## Canis lupus ATPase family, AAA domain containing 1 (ATAD1) [E2RHY1]

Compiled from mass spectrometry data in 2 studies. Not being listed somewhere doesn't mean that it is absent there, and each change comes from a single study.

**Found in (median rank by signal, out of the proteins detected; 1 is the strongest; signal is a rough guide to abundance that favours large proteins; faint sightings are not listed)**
endothelial colony-forming cells | no. 2700 of 7200 (1 study)

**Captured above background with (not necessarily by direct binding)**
claudin 1 pull-down vs GFP alone, in anti-GFP pull-downs from MDCK-C7 cells expressing tagged human claudins or GFP: 2.7x (n=4)
claudin 12 pull-down vs GFP alone, in anti-GFP pull-downs from MDCK-C7 cells expressing tagged human claudins or GFP: 2.1x (n=4)
claudin 14 pull-down vs GFP alone, in anti-GFP pull-downs from MDCK-C7 cells expressing tagged human claudins or GFP: 2.3x (n=4)
claudin 15 pull-down vs GFP alone, in anti-GFP pull-downs from MDCK-C7 cells expressing tagged human claudins or GFP: 2.5x (n=4); this study has 4 more such comparisons